**5-Aminopentanoic acid**

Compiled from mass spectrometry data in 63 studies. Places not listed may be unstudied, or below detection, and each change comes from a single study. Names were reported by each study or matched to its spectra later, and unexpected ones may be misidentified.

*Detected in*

* blood plasma (Homo sapiens)	3 studies
* blood plasma (Mus musculus)	3 studies
* infected red blood cells (Plasmodium falciparum with Homo sapiens)	3 studies
* blood (Homo sapiens)	2 studies
* feces (Homo sapiens)	2 studies
* cecal contents (Mus musculus)	2 studies
* liver (Mus musculus)	2 studies
* eggs (Aedes albopictus)	1 study
* blood plasma (Canis lupus familiaris)	1 study
* blood plasma (Capra hircus)	1 study
* milk (Capra hircus)	1 study
* cultured cells (Escherichia coli)	1 study
* melanoma cells (Homo sapiens)	1 study
* pancreatic cyst fluid (Homo sapiens)	1 study
* fibroblasts (Homo sapiens)	1 study
* BeWo cells (Homo sapiens)	1 study
* pluripotent stem cells (Homo sapiens)	1 study
* induced neurons (Homo sapiens)	1 study
* muscle (Homo sapiens)	1 study
* melanoma xenograft tumor (Homo sapiens with Mus musculus)	1 study
* saliva (Homo sapiens)	1 study
* amniotic fluid (Homo sapiens)	1 study
* multiple myeloma cells (Homo sapiens)	1 study
* colorectal cancer cells (Homo sapiens)	1 study
* rectal tumor (Homo sapiens)	1 study
* blood serum (Homo sapiens)	1 study
* MDA-MB-231 cells (Homo sapiens)	1 study
* HEK293T cells (Homo sapiens)	1 study
* urine (Homo sapiens)	1 study
* lymphoblastoid cell lines (Homo sapiens)	1 study
* neural progenitor cells (Homo sapiens)	1 study
* cecal contents (Mesocricetus auratus)	1 study
* gut (Mus musculus)	1 study
* feces (Mus musculus with Clostridia)	1 study
* NIH-3T3 cells (Mus musculus)	1 study
* glioblastoma neurospheres (Mus musculus)	1 study
* feces (Mus musculus)	1 study
* kidney (Mus musculus)	1 study
* cecum (Mus musculus)	1 study
* cecum (Mus musculus with microbial community)	1 study
* heart ventricle (Mus musculus)	1 study
* skeletal muscle (Mus musculus)	1 study
* subcutaneous adipose tissue (Mus musculus)	1 study
* heart (Mus musculus)	1 study
* dorsal root ganglion (Mus musculus)	1 study
* blood serum (Mus musculus)	1 study
* 3T3-L1 cells (Mus musculus)	1 study
* small cell lung cancer cells (Mus musculus)	1 study
* leaf (Oryza sativa)	1 study
* amniotic fluid (Rattus norvegicus)	1 study
* blood plasma (Rattus norvegicus)	1 study
* adult female worms (Schistosoma mansoni)	1 study
* blood plasma (Tamiasciurus hudsonicus)	1 study
* gut (microbial community with Mus musculus)	1 study
* cecal contents (microbial community with Mus musculus)	1 study
* cecal microbiota (microbial community)	1 study
* feces (microbial community with Mus musculus)	1 study
* feces (microbial community with Homo sapiens)	1 study

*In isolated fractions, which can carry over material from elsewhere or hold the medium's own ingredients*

* egg, polar extract (Apis mellifera)	1 study
* cultured cells, culture medium (Eggerthella lenta)	1 study
* BeWo cells, culture medium (Homo sapiens)	1 study

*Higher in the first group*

* LCT-MCT ketogenic diet vs control diet — plasma of mice bearing WM3000 human melanoma xenografts — 3.8-fold (n=12)
* DSS colitis (1.5% DSS for 5 days) vs control — cecal contents of C57BL/6 mice — 25-fold (n=5)
* 36 °C vs 22 °C ambient temperature for 7 days — cecal contents of mice — 1.9-fold (n=10)
* 14SM colonization vs germ-free, both on fiber-free diet — cecal contents of BALB/c mice colonized with a 14-member synthetic human gut microbiota vs cecal contents of germ-free BALB/c mice — 11-fold (n=4)
* Clostridia consortium colonization vs germ-free — feces of germ-free C57BL/6 mice — 650-fold (n=4)
* Escherichia coli colonization vs germ-free — feces of germ-free C57BL/6 mice — 2.3-fold (n=3)
* Crohn disease vs healthy controls — feces of adult humans — 2.7-fold (n=16)
* Crohn's disease vs healthy controls — human feces — 1.7-fold (n=27)
* MGB32 (24 h) vs untreated — human HCT-116 colorectal cancer cells — 1.9-fold (n=4)
* TRAP1 knockout vs wild type, both DMSO-treated — human HEK293 cells — 1.5-fold (n=3)
* high-fat diet with 1.5% BHA vs high-fat diet alone — liver of adult male and female C57BL/6J mice — 4.7-fold (n=14)
* long-chain triglyceride ketogenic diet vs control diet — WM3000 human melanoma xenograft tumors in mice — 2-fold (n=12)
* LCT-MCT ketogenic diet vs control diet — WM3000 human melanoma xenograft tumors in mice — 2.1-fold (n=12)

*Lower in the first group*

* MDI differentiation day 2 vs undifferentiated — mouse 3T3-L1 cells — 1.7-fold (n=3)
* MDI differentiation day 8 vs undifferentiated — mouse 3T3-L1 cells — 3-fold (n=3)
* LCT-MCT ketogenic diet vs control diet — plasma of mice bearing WM3311 human melanoma xenografts — 2.1-fold (n=10)
* streptomycin treatment vs untreated — cecal contents of adult C57BL/6 mice — 3-fold (n=4)
* ceftolozane/tazobactam 9 g/day vs untreated, at 47 h — culture supernatant of Pseudomonas aeruginosa CW41 in a hollow-fiber infection model — 2.1-fold (n=3)
* Flag-hSPAR overexpression vs empty vector — human HEK293T cells — 1.7-fold (n=3)
* high-fat diet vs normal chow diet — liver of adult male and female C57BL/6J mice — 2.7-fold (n=39)
* LCT-MCT ketogenic diet vs control diet — WM3311 human melanoma xenograft tumors in mice — 2-fold (n=9)